Title: Mus musculus Zinc finger protein with KRAB and SCAN domains 1 (Zkscan1)

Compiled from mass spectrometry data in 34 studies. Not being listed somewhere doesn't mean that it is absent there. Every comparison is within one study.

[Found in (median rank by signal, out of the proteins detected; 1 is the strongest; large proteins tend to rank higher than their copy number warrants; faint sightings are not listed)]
retina	#1700 of 7300 (3 studies, 1500 to 5200)
pancreatic epithelial cells	#2600 of 5400 (1 study)
E0771 cells	#2800 of 6000 (1 study)
embryonic cerebral cortex	#3400 of 5300 (1 study)
IMG microglial cells	#4300 of 7300 (1 study)
podocytes	#4500 of 7400 (1 study)
MH22a cells	#4100 of 6300 (1 study)
Hepa 1-6 cells	#4600 of 7800 (1 study)
anterior presomitic mesoderm	#4600 of 7500 (1 study)
posterior presomitic mesoderm	#4600 of 7400 (1 study)
pancreatic cancer cells	#4600 of 7100 (1 study)
lung	#5400 of 9100 (2 studies, 4000 to 6800)
cortical neurons	#5300 of 8600 (1 study)
somites	#5000 of 7500 (1 study)
blood progenitor cells	#5200 of 8300 (1 study)
kidney	#5700 of 9400 (2 studies, 5000 to 6500)
testis	#5500 of 8600 (1 study)
brain	#5900 of 9400 (3 studies, 5000 to 7400)
hepatoma cells	#5700 of 8600 (1 study)
glomeruli	#6500 of 9700 (1 study)
liver	#6800 of 11000 (1 study)

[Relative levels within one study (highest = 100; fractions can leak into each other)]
fractions of neural stem cells: nucleus 100, whole 39, cytosol 21

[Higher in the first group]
LPS and IL-4 (24 h) vs naive [CD19+ B cells sorted from lymph nodes of adult C57BL/6 mice]: 11× (n=3)
anti-CD40 + IL-4 (40 h) vs naive [B cells purified from lymph nodes of adult C57BL/6 mice]: quantified only in CD40 + IL-4 (n=3)
anti-IgM + IL-4 (40 h) vs naive [B cells purified from lymph nodes of adult C57BL/6 mice]: quantified only in IgM + IL-4 (n=3)
CD3/CD28 stimulation for 48 h vs not stimulated, Foxk1 knockout [CD8+ T cells from wild-type mice]: 2.3× (n=4)
4.5 h anti-CD3 restimulation vs IL-2 only, wild type [in vitro activated cytotoxic T lymphocytes from mouse, maintained in IL-2]: 3.2× (n=4)
CYLD-deficient vs wild-type, day 4 of reprogramming [mouse embryonic fibroblasts and early iPSC colonies during reprogramming with Yamanaka factors]: 1.7× (n=3)
day 3 vs day 0 of reprogramming, CYLD-deficient [mouse embryonic fibroblasts and early iPSC colonies during reprogramming with Yamanaka factors]: 1.6× (n=3)
6-AN/Cys@ZIF-8 (24 h) vs untreated [mouse Hepa1-6 hepatoma cells]: 1.7× (n=4)
NPLC0393 vs no NPLC0393, both with CCl4 [liver of male C57BL/6 mice]: 1.3× (n=3)

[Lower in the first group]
CRM12 C. rodentium-attached cells (6 dpi) vs uninfected [EpCAM+ colonic epithelial cells sorted from distal colon of C57BL/6 mice]: 1.4× (n=3)
cycloheximide vs none, during 4.5 h anti-CD3 restimulation, wild type [in vitro activated cytotoxic T lymphocytes from mouse, maintained in IL-2]: 3.1× (n=4)
24 h 2D culture of primary hepatocytes vs whole liver [primary hepatocytes isolated from liver of adult male C57BL/6NTac mice and 2D-cultured vs liver of adult male C57BL/6NTac mice]: quantified only in Liver (n=8)
Mov10l1 conditional knockout vs littermate control [testes of adult mice]: quantified only in Control (n=5)

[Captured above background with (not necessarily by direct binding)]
TELS1-V5-GFP induced pull-down vs uninduced control pull-down [GFP-trap pull-downs from mouse embryonic stem cells carrying inducible TELS1-V5-GFP]: quantified only in TELS1 induced (n=2)
GST-Zfp697 pull-down vs GST alone [GST pull-downs from nuclear extracts of livers of adult male C57BL/6N mice]: quantified only in GST-Zfp697 (n=3)
PROX1 pull-down vs control IgG [anti-PROX1 and control IgG chromatin pull-downs from crosslinked nuclear extracts of liver of adult C57BL/6N mice]: quantified only in PROX1 (n=4)

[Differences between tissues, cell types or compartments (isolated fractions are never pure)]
nucleus vs whole cell input [mouse neural stem cells]: 2.6× higher (n=4)
nucleus vs cytosol [mouse neural stem cells]: 4.7× higher (n=4)

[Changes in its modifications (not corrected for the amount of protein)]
S13 phosphorylation (Q8BGS3): dexamethasone vs untreated, both unstimulated [mouse 3T3-L1 adipocytes differentiated in culture]: 1.7× higher (n=4)
S13 phosphorylation (Q8BGS3): ruxolitinib and EPO vs EPO alone, wild-type JAK2 [mouse Ba/F3 pro-B cells expressing JAK2]: quantified only in WT EPO (n=4)
S13 phosphorylation (Q8BGS3): Ybx1 shRNA knockdown vs non-targeting shRNA [mouse Ba/F3 pro-B cells expressing JAK2 V617F]: 1.6× lower (n=4)